## ndk-1, Nucleoside diphosphate kinase, Caenorhabditis elegans

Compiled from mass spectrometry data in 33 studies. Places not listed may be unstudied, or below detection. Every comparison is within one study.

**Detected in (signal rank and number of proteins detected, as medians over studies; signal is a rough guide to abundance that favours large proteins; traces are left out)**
whole worm | no. 7 of 1400 (1 study)
larva | no. 27 of 3300 (1 study)
adult worm | no. 25 of 2100 (1 study)
L4 larva | no. 28 of 1700 (1 study)
dauer larva | no. 48 of 3100 (1 study)
whole body | no. 54 of 3300 (8 studies, middle half 17 to 100)
embryo | no. 51 of 1900 (1 study)
whole organism | no. 79 of 4100 (6 studies, 34 to 100)
gonad | no. 97 of 2500 (1 study)
intestine | no. 150 of 2100 (1 study)
whole animal | no. 220 of 4700 (4 studies, 120 to 240)
young adult | no. 180 of 3000 (4 studies, 44 to 660)
germline | no. 98 of 720 (1 study)

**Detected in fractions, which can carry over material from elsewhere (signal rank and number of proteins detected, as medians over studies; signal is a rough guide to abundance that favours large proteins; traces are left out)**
larva, soluble fraction | no. 23 of 790 (1 study)
whole-animal lysate, soluble fraction | no. 55 of 4000 (1 study)
whole animal, insoluble fraction | no. 140 of 3900 (1 study)
whole animal, polysomes | no. 260 of 2900 (1 study)
whole-animal lysate, insoluble fraction | no. 660 of 2700 (1 study)

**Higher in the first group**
added Sip1 vs no added chaperone — insoluble fraction of lysate from non-synchronized hsp-17 deletion Caenorhabditis elegans heated at 37 °C — 1.6x (n=4)

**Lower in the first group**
day 6 vs day 0, wild type — insoluble protein aggregates from Caenorhabditis elegans — 2.4x (n=3)
day 15 vs day 1 of adulthood, wild type — whole adult C. elegans worms — 1.8x (n=4)

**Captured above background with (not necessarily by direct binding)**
SUTU-7::TurboID pull-down vs SEC-61.B TurboID control — streptavidin pull-downs of biotinylated proteins from whole L4/young adult Caenorhabditis elegans MP3 strain — 2.3x (n=3)